Title: 17-beta-hydroxysteroid dehydrogenase 13 (HSD17B13) in Homo sapiens

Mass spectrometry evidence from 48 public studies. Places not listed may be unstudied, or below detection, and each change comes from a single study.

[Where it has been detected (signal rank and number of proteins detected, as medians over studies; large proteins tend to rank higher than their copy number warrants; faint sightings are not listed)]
• hepatocytes [rank 160 of 3500 (7 studies, 100 to 460)]
• liver [rank 220 of 4700 (21 studies, middle half 130 to 470)]
• hepatocyte spheroids [rank 210 of 3200 (3 studies, 170 to 360)]
• primary hepatocytes [rank 260 of 4900 (3 studies, 130 to 300)]
• liver spheroids [rank 420 of 3700 (2 studies, 230 to 610)]
• small airway [rank 630 of 2600 (1 study)]
• metastatic pancreatic ductal adenocarcinoma tumor [rank 1200 of 7000 (1 study)]
• bile duct [rank 1200 of 4600 (1 study)]
• liver microtissues [rank 720 of 1300 (1 study)]
• lung airway cells [rank 780 of 1500 (1 study)]
• liver metastasis [rank 1800 of 7000 (1 study)]
• pheochromocytoma cells [rank 1800 of 3600 (1 study)]
• subcutaneous adipose tissue [rank 2200 of 4800 (2 studies, 1000 to 3400)]
• honeycomb cyst airway [rank 2200 of 3500 (1 study)]
• breast [rank 3500 of 7300 (1 study)]
• Merkel cell carcinoma xenograft tumor (Homo sapiens with Mus musculus) [rank 4400 of 11000 (1 study)]
• thoracic aorta [rank 3700 of 6800 (1 study)]

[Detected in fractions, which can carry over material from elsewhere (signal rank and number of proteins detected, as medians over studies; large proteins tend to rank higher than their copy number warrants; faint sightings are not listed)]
• liver, microsomes [rank 55 of 3800 (1 study)]
• liver, low-speed pellet [rank 140 of 3600 (1 study)]
• liver, RIPA-soluble fraction [rank 220 of 2200 (1 study)]
• liver, RIPA-insoluble fraction [rank 230 of 1600 (1 study)]
• liver, S9 fraction [rank 240 of 850 (1 study)]

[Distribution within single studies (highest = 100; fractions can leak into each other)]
• stromal vascular fraction 100, white adipose tissue 54, adipocytes 11

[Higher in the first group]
• hepatocellular carcinoma vs intrahepatic cholangiocarcinoma on normal liver — fresh-frozen tumour tissue from patients with liver or bile duct cancers — 5-fold (n=6)

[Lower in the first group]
• triple-negative breast tumor vs matched adjacent non-tumor tissue — surgically resected breast tissue from patients with triple-negative breast cancer — quantified only in adjacent non-tumor (n=9)
• serum-free substitute vs fetal bovine serum at seeding, 1 week culture — 3D spheroids of primary human hepatocytes — 2.1-fold (n=4)
• serum-free substitute vs fetal bovine serum at seeding, 2 weeks culture — 3D spheroids of primary human hepatocytes — 1.6-fold (n=4)
• hepatocellular carcinoma tumor vs adjacent non-tumor tissue — liver tissue from patients with hepatocellular carcinoma — 15-fold (n=124)
• hepatocellular carcinoma tumor vs matched adjacent non-tumor tissue — liver tissue of hepatocellular carcinoma patients — 25-fold (n=8)
• lymphocyte-rich hepatocellular carcinoma vs adjacent normal tissue — formalin-fixed paraffin-embedded liver tissue from patients with hepatocellular carcinoma — 2.1-fold (n=13)
• hepatocellular carcinoma tumor vs adjacent non-tumorous liver — immune cell-depleted cell pellets (tumor, hepatocyte and stromal cells) from liver tissue of patients with hepatocellular carcinoma — 19-fold (n=29)
• severe alcohol-related hepatitis vs healthy liver — RIPA-soluble protein fraction of human liver tissue — 29-fold (n=11)
• fibrotic honeycomb airways vs non-fibrotic control airways — airway cells laser-microdissected from human lung tissue sections — 4.7-fold (n=6)
• 10 µM TBBPS vs DMSO (8 days) — in vitro differentiated human SGBS adipocytes — 1.9-fold (n=4)
• 10 µM TCBPA vs DMSO (8 days) — in vitro differentiated human SGBS adipocytes — quantified only in DMSO 8 days (n=4)

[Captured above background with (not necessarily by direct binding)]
• wild-type iRhom2-3xHA pull-down vs GFP control — anti-HA immunoprecipitates from human HEK293 cells stably expressing GFP or HA-tagged mouse iRhom2 — 5.5-fold (n=3)

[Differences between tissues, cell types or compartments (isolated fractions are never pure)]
• primary adipocytes vs stromal vascular fraction — Homo sapiens — 8.3-fold lower (n=7)
• hepatic stellate cells vs hepatocytes — Homo sapiens — quantified only in Hepatocytes (n=3)
• liver sinusoidal endothelial cells vs hepatocytes — Homo sapiens — 3700-fold lower (n=3)